== Transmembrane protein 258 (Tmem258b), Rattus norvegicus ==

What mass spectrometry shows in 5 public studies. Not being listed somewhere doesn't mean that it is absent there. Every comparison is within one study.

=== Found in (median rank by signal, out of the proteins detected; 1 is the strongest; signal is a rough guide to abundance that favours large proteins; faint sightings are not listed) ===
liver: rank 1800 of 5900 (2 studies, 1300 to 2300)
cerebral cortex: rank 1900 of 3900 (1 study)

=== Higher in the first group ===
doxorubicin vs saline, in hearts of young Sprague-Dawley rats, males and females pooled: 1.7-fold (n=6)

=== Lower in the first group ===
3D spheroid culture vs 2D monolayer culture, in primary cells from DMBA-induced mammary tumours of female Wistar rats, expanded in culture: 2.2-fold (n=5)